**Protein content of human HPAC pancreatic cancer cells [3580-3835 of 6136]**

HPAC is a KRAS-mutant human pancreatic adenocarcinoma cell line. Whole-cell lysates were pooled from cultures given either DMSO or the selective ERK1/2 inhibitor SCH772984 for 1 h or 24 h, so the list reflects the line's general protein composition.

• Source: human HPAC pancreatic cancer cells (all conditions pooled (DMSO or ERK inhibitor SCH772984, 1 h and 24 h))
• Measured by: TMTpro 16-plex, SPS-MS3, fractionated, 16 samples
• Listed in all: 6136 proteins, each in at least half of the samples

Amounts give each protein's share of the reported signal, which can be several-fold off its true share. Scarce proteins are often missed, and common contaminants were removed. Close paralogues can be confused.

Rank	Symbol	Name	Share (ppm)
3580	ERCC2	General transcription and DNA repair factor IIH helicase subunit XPD	22
3581	NOL9	Polynucleotide 5'-hydroxyl-kinase NOL9	22
3582	PPIC	Peptidyl-prolyl cis-trans isomerase C	22
3583	MBD2	Methyl-CpG-binding domain protein 2	22
3584	SERINC3	Serine incorporator 3	22
3585	ARL6IP5	PRA1 family protein 3	22
3586	GTPBP6	Putative GTP-binding protein 6	22
3587	MEN1	Menin	22
3588	ITM2B	Integral membrane protein 2B	22
3589	GCAT	2-amino-3-ketobutyrate coenzyme A ligase, mitochondrial	22
3590	CTSZ	Cathepsin Z	22
3591	SNX8	Sorting nexin-8	22
3592	AIF1L	Allograft inflammatory factor 1-like	22
3593	GSTZ1	Maleylacetoacetate isomerase	22
3594	RRAS2	Ras-related protein R-Ras2	22
3595	ATP2B1	Plasma membrane calcium-transporting ATPase 1	22
3596	NDUFS4	NADH dehydrogenase [ubiquinone] iron-sulfur protein 4, mitochondrial	22
3597	ARMH3	Armadillo-like helical domain-containing protein 3	22
3598	RHOB	Rho-related GTP-binding protein RhoB	22
3599	RB1CC1	RB1-inducible coiled-coil protein 1	22
3600	INTS4	Integrator complex subunit 4	22
3601	CACTIN	Splicing factor Cactin	22
3602	HMCES	Abasic site processing protein HMCES	22
3603	DECR2	Peroxisomal 2,4-dienoyl-CoA reductase [(3E)-enoyl-CoA-producing]	22
3604	ASDURF	ASNSD1 upstream open reading frame protein	22
3605	RABL3	Rab-like protein 3	22
3606	TRIP4	Activating signal cointegrator 1	22
3607	ADAP1	Arf-GAP with dual PH domain-containing protein 1	22
3608	NDUFA7	NADH dehydrogenase [ubiquinone] 1 alpha subcomplex subunit 7	22
3609	MED24	Mediator of RNA polymerase II transcription subunit 24	22
3610	UNG	Uracil-DNA glycosylase	22
3611	ATXN3	Ataxin-3	22
3612	DR1	Protein Dr1	22
3613	TBC1D4	TBC1 domain family member 4	22
3614	FDX1	Adrenodoxin, mitochondrial	22
3615	RBM19	Probable RNA-binding protein 19	22
3616	PCYT1A	Choline-phosphate cytidylyltransferase A	22
3617	SEC11A	Signal peptidase complex catalytic subunit SEC11A	22
3618	EIPR1	EARP and GARP complex-interacting protein 1	22
3619	ATP6AP1	V-type proton ATPase subunit S1	22
3620	TRA2A	Transformer-2 protein homolog alpha	22
3621	CAMSAP1	Calmodulin-regulated spectrin-associated protein 1	22
3622	EBP	3-beta-hydroxysteroid-Delta(8),Delta(7)-isomerase	22
3623	STAMBPL1	AMSH-like protease	22
3624	MCAT	Malonyl-CoA-acyl carrier protein transacylase, mitochondrial	22
3625	ERLEC1	Endoplasmic reticulum lectin 1	22
3626	DLGAP4	Disks large-associated protein 4	22
3627	EFNB2	Ephrin-B2	22
3628	SHROOM3	Protein Shroom3	22
3629	SLC25A4	ADP/ATP translocase 1	22
3630	METTL13	eEF1A lysine and N-terminal methyltransferase	22
3631	TMEM263	Transmembrane protein 263	22
3632	ZC3H7B	Zinc finger CCCH domain-containing protein 7B	22
3633	GABARAPL2	Gamma-aminobutyric acid receptor-associated protein-like 2	22
3634	ELF3	ETS-related transcription factor Elf-3	22
3635	ATG4B	Cysteine protease ATG4B	22
3636	SPC24	Kinetochore protein Spc24	22
3637	GON7	EKC/KEOPS complex subunit GON7	22
3638	UXT	Protein UXT	22
3639	LRRFIP2	Leucine-rich repeat flightless-interacting protein 2	22
3640	RNF14	E3 ubiquitin-protein ligase RNF14	22
3641	GNG5/GNG5B	Guanine nucleotide-binding protein G(I)/G(S)/G(O) subunit gamma-5	22
3642	ZNF146	Zinc finger protein OZF	22
3643	REEP3	Receptor expression-enhancing protein 3	22
3644	ARL2	ADP-ribosylation factor-like protein 2	22
3645	RAB35	Ras-related protein Rab-35	21
3646	OTUD7B	OTU domain-containing protein 7B	21
3647	RAPGEF6	Rap guanine nucleotide exchange factor 6	21
3648	MRTFB	Myocardin-related transcription factor B	21
3649	ERGIC2	Endoplasmic reticulum-Golgi intermediate compartment protein 2	21
3650	PSMG3	Proteasome assembly chaperone 3	21
3651	NFATC2IP	NFATC2-interacting protein	21
3652	TIMP1	Metalloproteinase inhibitor 1	21
3653	BET1	BET1 homolog	21
3654	FGFBP1	Fibroblast growth factor-binding protein 1	21
3655	PUM2	Pumilio homolog 2	21
3656	NDUFB1	NADH dehydrogenase [ubiquinone] 1 beta subcomplex subunit 1	21
3657	SASS6	Spindle assembly abnormal protein 6 homolog	21
3658	TXLNG	Gamma-taxilin	21
3659	GPR89B/GPR89A	Golgi pH regulator B	21
3660	WARS2	Tryptophan--tRNA ligase, mitochondrial	21
3661	CCDC93	Coiled-coil domain-containing protein 93	21
3662	DHODH	Dihydroorotate dehydrogenase (quinone), mitochondrial	21
3663	KNOP1	Lysine-rich nucleolar protein 1	21
3664	SPOUT1	28S rRNA (uridine-N(3))-methyltransferase	21
3665	CTDP1	RNA polymerase II subunit A C-terminal domain phosphatase	21
3666	ATP6V0A1	V-type proton ATPase 116 kDa subunit a 1	21
3667	HIKESHI	Protein Hikeshi	21
3668	MT-ND4	NADH-ubiquinone oxidoreductase chain 4	21
3669	TRAPPC12	Trafficking protein particle complex subunit 12	21
3670	DHX37	Probable ATP-dependent RNA helicase DHX37	21
3671	NT5DC2	5'-nucleotidase domain-containing protein 2	21
3672	ATR	Serine/threonine-protein kinase ATR	21
3673	MRPS28	Small ribosomal subunit protein bS1m	21
3674	EIF4ENIF1	Eukaryotic translation initiation factor 4E transporter	21
3675	PRKAB2	5'-AMP-activated protein kinase subunit beta-2	21
3676	MGLL	Monoglyceride lipase	21
3677	SYNJ2	Synaptojanin-2	21
3678	VMP1	Vacuole membrane protein 1	21
3679	TSC22D4	TSC22 domain family protein 4	21
3680	ASPSCR1	Tether containing UBX domain for GLUT4	21
3681	NDUFB7	NADH dehydrogenase [ubiquinone] 1 beta subcomplex subunit 7	21
3682	GPS2	G protein pathway suppressor 2	21
3683	CDC42EP4	Cdc42 effector protein 4	21
3684	RETSAT	All-trans-retinol 13,14-reductase	21
3685	ATP5ME	ATP synthase F(0) complex subunit e, mitochondrial	21
3686	RINT1	RAD50-interacting protein 1	21
3687	CHUK	Inhibitor of nuclear factor kappa-B kinase subunit alpha	21
3688	MFN2	Mitofusin-2	21
3689	KAT8	Histone acetyltransferase KAT8	21
3690	FHL3	Four and a half LIM domains protein 3	21
3691	UBE2Q1	Ubiquitin-conjugating enzyme E2 Q1	21
3692	MAPK8	Mitogen-activated protein kinase 8	21
3693	METTL2B	tRNA N(3)-cytidine methyltransferase METTL2B	21
3694	DHX57	Putative ATP-dependent RNA helicase DHX57	21
3695	AGPAT5	1-acyl-sn-glycerol-3-phosphate acyltransferase epsilon	21
3696	CHAF1A	Chromatin assembly factor 1 subunit A	21
3697	TOR1AIP2	Torsin-1A-interacting protein 2	21
3698	LNPK	Endoplasmic reticulum junction formation protein lunapark	21
3699	TMEM63A	Mechanosensitive cation channel TMEM63A	21
3700	SLC44A1	Choline transporter-like protein 1	21
3701	NCOA3	Nuclear receptor coactivator 3	21
3702	SP3	Transcription factor Sp3	21
3703	ARHGAP23	Rho GTPase-activating protein 23	21
3704	GPALPP1	GPALPP motifs-containing protein 1	21
3705	GUK1	Guanylate kinase	21
3706	APTX	Aprataxin	21
3707	VPS45	Vacuolar protein sorting-associated protein 45	21
3708	MTUS1	Microtubule-associated tumor suppressor 1	21
3709	PDPK1/PDPK2P	3-phosphoinositide-dependent protein kinase 1	21
3710	MED8	Mediator of RNA polymerase II transcription subunit 8	21
3711	APOOL	MICOS complex subunit MIC27	21
3712	RABEPK	Rab9 effector protein with kelch motifs	21
3713	NUDT19	Acyl-coenzyme A diphosphatase NUDT19	21
3714	NCOA2	Nuclear receptor coactivator 2	21
3715	USP4	Ubiquitin carboxyl-terminal hydrolase 4	21
3716	USP36	Ubiquitin carboxyl-terminal hydrolase 36	21
3717	MAP4K5	Mitogen-activated protein kinase kinase kinase kinase 5	21
3718	NAB1	NGFI-A-binding protein 1	21
3719	TRIM56	E3 ubiquitin-protein ligase TRIM56	21
3720	SLC25A40	Mitochondrial glutathione transporter SLC25A40	21
3721	LCMT1	Leucine carboxyl methyltransferase 1	21
3722	ATXN7L3B	Ataxin-7-like protein 3B	20
3723	ARSA	Arylsulfatase A	20
3724	SUZ12	Polycomb protein SUZ12	20
3725	SPC25	Kinetochore protein Spc25	20
3726	SRCAP	Helicase SRCAP	20
3727	STARD10	START domain-containing protein 10	20
3728	SLC39A11	Zinc transporter ZIP11	20
3729	IER3IP1	Immediate early response 3-interacting protein 1	20
3730	PLAU	Urokinase-type plasminogen activator	20
3731	C1GALT1C1	C1GALT1-specific chaperone 1	20
3732	CASP3	Caspase-3	20
3733	SLC25A22	Mitochondrial glutamate carrier 1	20
3734	PARG	Poly(ADP-ribose) glycohydrolase	20
3735	GIT2	ARF GTPase-activating protein GIT2	20
3736	TRMT2A	tRNA (uracil-5-)-methyltransferase homolog A	20
3737	CALCOCO2	Calcium-binding and coiled-coil domain-containing protein 2	20
3738	CCDC12	Coiled-coil domain-containing protein 12	20
3739	SAP30	Histone deacetylase complex subunit SAP30	20
3740	PPP2R5C	Serine/threonine-protein phosphatase 2A 56 kDa regulatory subunit gamma isoform	20
3741	TYMS	Thymidylate synthase	20
3742	MTR	Methionine synthase	20
3743	MKRN2	E3 ubiquitin-protein ligase makorin-2	20
3744	CDYL	Chromodomain Y-like protein	20
3745	MRPL14	Large ribosomal subunit protein uL14m	20
3746	DCBLD2	Discoidin, CUB and LCCL domain-containing protein 2	20
3747	ZNF830	Zinc finger protein 830	20
3748	ZZEF1	Zinc finger ZZ-type and EF-hand domain-containing protein 1	20
3749	RRP8	Ribosomal RNA-processing protein 8	20
3750	TMEM30A	Cell cycle control protein 50A	20
3751	STAG1	Cohesin subunit SA-1	20
3752	INTS14	Integrator complex subunit 14	20
3753	AKAP8L	A-kinase anchor protein 8-like	20
3754	FBXO22	F-box only protein 22	20
3755	SLC20A1	Sodium-dependent phosphate transporter 1	20
3756	TBCEL	Tubulin-specific chaperone cofactor E-like protein	20
3757	ITGB5	Integrin beta-5	20
3758	MACC1	Metastasis-associated in colon cancer protein 1	20
3759	MRI1	Methylthioribose-1-phosphate isomerase	20
3760	MBP	Myelin basic protein	20
3761	SERINC1	Serine incorporator 1	20
3762	SLITRK6	SLIT and NTRK-like protein 6	20
3763	SLC35F2	Solute carrier family 35 member F2	20
3764	NCKIPSD	NCK-interacting protein with SH3 domain	20
3765	HSF1	Heat shock factor protein 1	20
3766	PKIB	cAMP-dependent protein kinase inhibitor beta	20
3767	ICA1	Islet cell autoantigen 1	20
3768	NDE1	Nuclear distribution protein nudE homolog 1	20
3769	TMED3	Transmembrane emp24 domain-containing protein 3	20
3770	HECTD3	E3 ubiquitin-protein ligase HECTD3	20
3771	FGD3	FYVE, RhoGEF and PH domain-containing protein 3	20
3772	NDUFAF7	Protein arginine methyltransferase NDUFAF7, mitochondrial	20
3773	AFF4	AF4/FMR2 family member 4	20
3774	CBX8	Chromobox protein homolog 8	20
3775	MICAL2	[F-actin]-monooxygenase MICAL2	20
3776	C2CD5	C2 domain-containing protein 5	20
3777	MRPS12	Small ribosomal subunit protein uS12m	20
3778	TRMT1	tRNA (guanine(26)-N(2))-dimethyltransferase	20
3779	MAPRE3	Microtubule-associated protein RP/EB family member 3	20
3780	ALPG	Alkaline phosphatase, germ cell type	20
3781	JUND	Transcription factor JunD	20
3782	HABP4	Intracellular hyaluronan-binding protein 4	20
3783	DDB2	DNA damage-binding protein 2	20
3784	YIF1B	Protein YIF1B	20
3785	SPCS1	Signal peptidase complex subunit 1	20
3786	QTRT2	Queuine tRNA-ribosyltransferase accessory subunit 2	20
3787	CAMSAP2	Calmodulin-regulated spectrin-associated protein 2	20
3788	DNASE2	Deoxyribonuclease-2-alpha	20
3789	EMC4	ER membrane protein complex subunit 4	20
3790	TRAPPC6B	Trafficking protein particle complex subunit 6B	20
3791	PYROXD2	Pyridine nucleotide-disulfide oxidoreductase domain-containing protein 2	20
3792	PIGO	GPI ethanolamine phosphate transferase 3, catalytic subunit	20
3793	CDC123	Translation initiation factor eIF2 assembly protein	20
3794	ZMIZ1	Zinc finger MIZ domain-containing protein 1	20
3795	STK11IP	Serine/threonine-protein kinase 11-interacting protein	20
3796	C11orf98	Uncharacterized protein C11orf98	20
3797	TINAGL1	Tubulointerstitial nephritis antigen-like	20
3798	H1-3	Histone H1.3	20
3799	ARMC1	Armadillo repeat-containing protein 1	20
3800	TAF9	Transcription initiation factor TFIID subunit 9	20
3801	CAMSAP3	Calmodulin-regulated spectrin-associated protein 3	19
3802	SCLY	Selenocysteine lyase	19
3803	FZD6	Frizzled-6	19
3804	LCMT2	tRNA wybutosine-synthesizing protein 4	19
3805	IBA57	Iron-sulfur cluster assembly factor IBA57, mitochondrial	19
3806	RRAGA/RRAGB	Ras-related GTP-binding protein A	19
3807	ARG2	Arginase-2, mitochondrial	19
3808	ABLIM1	Actin-binding LIM protein 1	19
3809	JCAD	Junctional cadherin 5-associated protein	19
3810	ABHD17B	Alpha/beta hydrolase domain-containing protein 17B	19
3811	RSBN1L	Lysine-specific demethylase RSBN1L	19
3812	MRPL53	Large ribosomal subunit protein mL53	19
3813	FMNL2	Formin-like protein 2	19
3814	TRMT61A	tRNA (adenine(58)-N(1))-methyltransferase catalytic subunit TRMT61A	19
3815	DCUN1D5	DCN1-like protein 5	19
3816	MME	Neprilysin	19
3817	RAB12	Ras-related protein Rab-12	19
3818	THG1L	Probable tRNA(His) guanylyltransferase	19
3819	CAB39L	Calcium-binding protein 39-like	19
3820	CRIPT	Cysteine-rich PDZ-binding protein	19
3821	WDR26	WD repeat-containing protein 26	19
3822	DCAF6	DDB1- and CUL4-associated factor 6	19
3823	SLU7	Pre-mRNA-splicing factor SLU7	19
3824	BRD1	Bromodomain-containing protein 1	19
3825	ADAMTS20	A disintegrin and metalloproteinase with thrombospondin motifs 20	19
3826	TAPT1	Transmembrane anterior posterior transformation protein 1 homolog	19
3827	NECAP1	Adaptin ear-binding coat-associated protein 1	19
3828	PAFAH2	Platelet-activating factor acetylhydrolase 2, cytoplasmic	19
3829	UBLCP1	Ubiquitin-like domain-containing CTD phosphatase 1	19
3830	FAM169A	Soluble lamin-associated protein of 75 kDa	19
3831	COPS7A	COP9 signalosome complex subunit 7a	19
3832	PLAUR	Urokinase plasminogen activator surface receptor	19
3833	EMC2	ER membrane protein complex subunit 2	19
3834	SLC4A2	Anion exchange protein 2	19
3835	ZNHIT6	Box C/D snoRNA protein 1	19